== Mus musculus BTB/POZ domain-containing adapter for CUL3-mediated RhoA degradation protein 3 (Kctd10) ==

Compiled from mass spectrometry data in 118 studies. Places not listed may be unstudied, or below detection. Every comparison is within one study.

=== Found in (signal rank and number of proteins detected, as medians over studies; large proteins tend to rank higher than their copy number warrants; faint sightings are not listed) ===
thoracic aorta — #2200 of 7900 (1 study)
kidney glomerulus — #2300 of 8800 (1 study)
tenocytes — #2200 of 6200 (1 study)
lens fiber cells — #1400 of 2300 (1 study)
NIH-3T3 cells — #2700 of 6800 (3 studies, 2400 to 2800)
lung adenocarcinoma cells — #2500 of 5500 (1 study)
hepatoma cells — #3200 of 8600 (1 study)
RAW264.7 cells — #1900 of 2800 (1 study)
podocytes — #3200 of 7400 (1 study)
morula — #2200 of 3300 (1 study)
MH22a cells — #3100 of 6300 (1 study)
mesangial cells — #2300 of 3500 (1 study)
intestinal epithelial cells — #3400 of 7300 (1 study)
glomeruli — #3900 of 9700 (1 study)
aorta — #2800 of 4800 (1 study)
lung — #3400 of 7000 (9 studies, middle half 2700 to 4100)
nucleus pulposus — #2700 of 4300 (1 study)
B cells — #3600 of 7500 (1 study)
kidney — #3400 of 6700 (3 studies, 2400 to 5800)
large intestine — #3600 of 7300 (1 study)
CD8+ T cells — #3600 of 7400 (4 studies, 1500 to 4800)
immortalized bone marrow-derived macrophages — #2900 of 4800 (2 studies, 2400 to 3500)
glomerular endothelial cells — #2700 of 4000 (1 study)
bone marrow monocytes — #2800 of 4100 (1 study)
posterior presomitic mesoderm — #3800 of 7400 (1 study)
hepatocytes — #3800 of 7700 (2 studies, 3000 to 4600)
small intestine — #3400 of 6000 (2 studies, 2800 to 4100)
embryonic fibroblasts — #3600 of 6800 (13 studies, middle half 3000 to 4200)
pericytes — #3100 of 5000 (1 study)
visceral adipose tissue — #4200 of 8700 (1 study)
anterior presomitic mesoderm — #3900 of 7500 (1 study)
microglia — #4200 of 8500 (2 studies, 3600 to 4700)
hypothalamus — #3500 of 6000 (1 study)
fibroblasts — #4100 of 7900 (1 study)
spleen — #4000 of 7800 (2 studies, 3700 to 4300)
spinal cord macrophages — #4200 of 8400 (1 study)
Th2 cells — #3900 of 7200 (1 study)
subcutaneous adipose tissue — #4300 of 8700 (1 study)
embryonic stem cells — #3700 of 6400 (1 study)
hippocampus — #4100 of 7800 (2 studies, 2700 to 5500)
somites — #4000 of 7500 (1 study)
pancreatic cancer organoids — #3300 of 5100 (1 study)
cytotoxic T cells — #3600 of 6000 (1 study)
lung fibroblasts — #4000 of 7100 (1 study)
gonadal adipose tissue — #3800 of 6400 (1 study)
MEF cells — #3400 of 5100 (1 study)
bone marrow inflammatory monocytes — #3900 of 6700 (1 study)
mIMCD3 cells — #3600 of 5400 (1 study)
colon epithelial cells — #4300 of 7700 (1 study)
prefrontal cortex — #3800 of 6200 (1 study)
γδT17 cells — #3800 of 6100 (1 study)
colon epithelium (Mus musculus with Citrobacter rodentium) — #3900 of 6300 (1 study)
ML-1 cells — #4100 of 7000 (1 study)
C2C12 cells — #4200 of 7200 (1 study)
liver sinusoidal endothelial cells — #4000 of 6500 (1 study)
peritoneal macrophages — #4100 of 6800 (1 study)
embryo head — #4300 of 7400 (1 study)
cerebral cortex — #4200 of 7200 (3 studies, 2500 to 5300)
liver — #4500 of 7900 (9 studies, middle half 4200 to 5100)
small cell lung cancer cells — #3800 of 5700 (1 study)
thalamus — #4700 of 8800 (1 study)
brown adipose tissue — #4500 of 7900 (1 study)
brain — #4700 of 8300 (5 studies, 3500 to 5200)
muscle stem cells — #4300 of 6900 (1 study)
pancreatic cancer cells — #4300 of 7100 (1 study)
B16-F10 cells — #4500 of 7400 (1 study)
bone marrow-derived macrophages — #4300 of 6500 (3 studies, 4000 to 4500)
stomach — #4700 of 7700 (2 studies, 4000 to 5500)
colon — #5100 of 8800 (3 studies, 4300 to 5200)
mast cells — #4400 of 6600 (1 study)
gonadal white adipocytes — #4800 of 7600 (1 study)
cultured microglia — #4600 of 7000 (1 study)
striatum — #5100 of 8300 (2 studies, 4600 to 5600)
CD4+ T cells — #4800 of 7200 (2 studies, 4500 to 5000)
blood progenitor cells — #5300 of 8300 (1 study)
spinal cord stem cell cultures — #5300 of 7700 (1 study)
MIN6 cells — #5700 of 8300 (1 study)

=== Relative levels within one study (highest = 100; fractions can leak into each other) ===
lung 100, heart 86, small intestine 85, kidney 81, down to bone marrow 41
fractions of 4T1 cells: small extracellular vesicles 100, blebbisomes 88, large extracellular vesicles 57, 2800 g pellet 32, down to motile vesicles 22

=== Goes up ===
primary B cells from mouse lymph nodes, activated in culture; LPS + IL-4 stimulation vs naive: 4.1× (n=3)
primary CD4+ T cells from mice transduced with an empty vector; CD3/CD28 activation for 24 h vs non-stimulated, empty vector: 1.6× (n=4)
CD8+ T cells from wild-type mice; CD3/CD28 stimulation for 48 h vs not stimulated, Foxk1 knockout: 2.3× (n=4)
decellularized extracellular matrix of colon from mice; DSS colitis day 80 vs healthy: 2.1× (n=5)
immortalized mouse embryonic fibroblasts; Lonp1 siRNA knockdown vs non-targeting siRNA, both in Clpp knockout cells: quantified only in CLPP KO + LONP1 KD (n=3)
mouse embryonic stem cell-derived gastruloids; 72 h vs 0 h: 1.7× (n=3)
immortalized bone-marrow-derived macrophages from mice; Pam3CSK4 (100 ng/mL, 6 h) vs untreated: 2.9× (n=3)
immortalized bone-marrow-derived macrophages from mice; extracellular Kdo2-lipid A (1 ng/mL, 24 h) vs untreated: 2× (n=3)
immortalized bone-marrow-derived macrophages from mice; transfected Kdo2-lipid A (1 ng/mL, 24 h) vs untreated: 3× (n=3)
immortalized bone-marrow-derived macrophages from mice; Pam3CSK4 priming then transfected Kdo2-lipid A vs untreated: 2.8× (n=3)
immortalized bone-marrow-derived macrophages from mice; Pam3CSK4 priming then transfected lipid IVa vs untreated: 3.2× (n=3)
kidney of male mice; ischemia-reperfusion injury vs sham, both on control diet: 1.9× (n=3)
kidney of male mice; ischemia-reperfusion injury vs sham, both on methionine-deprived diet: 1.6× (n=3)
mouse MBEC4 brain microvascular endothelial cells; GCN2iB vs DMSO, in low arginine medium: 1.7× (n=3)

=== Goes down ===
EpCAM+ colonic epithelial cells sorted from distal colon of C57BL/6 mice; C. rodentium-attached vs non-attached cells, wild-type infection at 6 dpi: 1.3× (n=3)
in vitro activated cytotoxic T lymphocytes from mouse, maintained in IL-2; cycloheximide vs none, during 4.5 h anti-CD3 restimulation, wild type: 1.9× (n=4)
in vitro activated cytotoxic T lymphocytes from mouse, maintained in IL-2; cycloheximide vs none, during 4.5 h anti-CD3 restimulation, Usp30 knockout: 2.2× (n=4)
mouse embryonic fibroblasts and early iPSC colonies during reprogramming with Yamanaka factors; CYLD-deficient vs wild-type, day 3 of reprogramming: 1.7× (n=3)
mouse embryonic fibroblasts and early iPSC colonies during reprogramming with Yamanaka factors; CYLD-deficient vs wild-type, day 4 of reprogramming: 2× (n=3)
mouse embryonic fibroblasts and early iPSC colonies during reprogramming with Yamanaka factors; day 3 vs day 0 of reprogramming, wild-type: 2.5× (n=3)
mouse embryonic fibroblasts and early iPSC colonies during reprogramming with Yamanaka factors; day 3 vs day 0 of reprogramming, CYLD-deficient: 2.7× (n=3)
mouse embryonic fibroblasts with wild-type eIF2α (S/S); 200 nM halofuginone (5 h) vs untreated, in eIF2α S/S cells: 1.7× (n=2)
mouse embryonic fibroblasts with non-phosphorylatable eIF2α (S51A, A/A); 200 nM halofuginone (5 h) vs untreated, in eIF2α A/A cells: 1.6× (n=2)
immortalized mouse embryonic fibroblasts; Clpp knockout vs control, both with non-targeting siRNA: quantified only in control (n=3)

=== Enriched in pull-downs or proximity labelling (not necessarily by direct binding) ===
biotinylated proteins captured from hippocampal CA1 pyramidal neurons of mice; Homer1 intrabody-TurboID vs control TurboID: 12× (n=4)

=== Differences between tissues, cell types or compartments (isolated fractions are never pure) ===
extracellular vesicles from mouse 4T1 breast cancer cells; MoVes vs small EVs: 3.6× lower (n=3)